## Cavia porcellus AGFG1 – Arf-GAP domain-containing protein

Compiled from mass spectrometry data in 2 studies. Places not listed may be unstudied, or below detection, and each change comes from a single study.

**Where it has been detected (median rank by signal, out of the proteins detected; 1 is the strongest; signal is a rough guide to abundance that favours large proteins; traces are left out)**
- retina — rank 1600 of 6600 (1 study)
- sclera — rank 2300 of 6100 (1 study)
- choroid — rank 3100 of 6700 (1 study)

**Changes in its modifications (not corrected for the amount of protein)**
- T177 phosphorylation (XP_013013105.1): aortic constriction plus isoproterenol heart failure vs sham control — left ventricle free wall of guinea pig hearts — 1.5-fold lower (n=4)
- T177 phosphorylation (XP_013013105.1): SB p38 inhibitor treatment vs no inhibitor, both in aortic constriction plus isoproterenol heart failure — left ventricle free wall of guinea pig hearts — 1.6-fold higher (n=4)